# Arabidopsis thaliana BGLU16 (Beta-glucosidase 16)

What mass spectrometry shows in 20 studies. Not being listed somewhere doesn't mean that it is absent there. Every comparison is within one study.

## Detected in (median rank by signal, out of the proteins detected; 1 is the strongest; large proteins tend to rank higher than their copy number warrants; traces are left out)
* leaf epidermis: #770 of 3700 (1 study)
* leaf epidermis (Arabidopsis thaliana with Fusarium graminearum): #1000 of 3600 (1 study)
* root: #1700 of 5700 (6 studies, 880 to 3400)
* whole plant: #1600 of 4300 (2 studies, 1100 to 2100)
* seedling: #2600 of 5800 (7 studies, 1900 to 4200)
* shoot: #2700 of 6000 (3 studies, 2400 to 2900)
* leaf: #2800 of 4300 (1 study)

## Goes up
* leaves of 28-day-old Arabidopsis thaliana plants | pNHP1 line vs wild type | 1.6-fold (n=3)
* roots of 21-day-old Arabidopsis thaliana Col-0 seedlings | 150 mM NaCl (24 h) vs control medium | 1.6-fold (n=3)
* seedlings of Arabidopsis thaliana Col-0 | 150 mM NaCl for 2 days vs untreated, in Col-0 | 1.9-fold (n=3)
* 12-day-old Arabidopsis thaliana seedlings | snap33-1 mutant vs wild type | 1.8-fold (n=3)
* whole Arabidopsis thaliana plants | var1-1 mutant vs wild type, under cold stress at 12 °C | quantified only in var1 cold (n=3)
* Arabidopsis thaliana Col-0 plants | carbon starvation vs control with carbon | 1.8-fold (n=4)
* Arabidopsis thaliana plants | carbon starvation vs control with carbon, in atg5 knockout | 2.1-fold (n=4)
* Arabidopsis thaliana plants | carbon starvation vs control with carbon, in atg8 nine-gene mutant | 4.4-fold (n=4)

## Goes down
* roots of 14-day-old Arabidopsis thaliana seedlings grown on MS Gelzan plates | proUBQ10::sfGFP-MfnG (OMY-producing) vs wild type | 1.9-fold (n=3)
* seeds of Arabidopsis thaliana accession Cvi-0 | imbibed (48 h) vs after-ripened seeds, monosomal fraction | 2.7-fold (n=3)
* Arabidopsis thaliana plants | nitrogen starvation vs control with nitrogen, in atg7 knockout | 1.6-fold (n=4)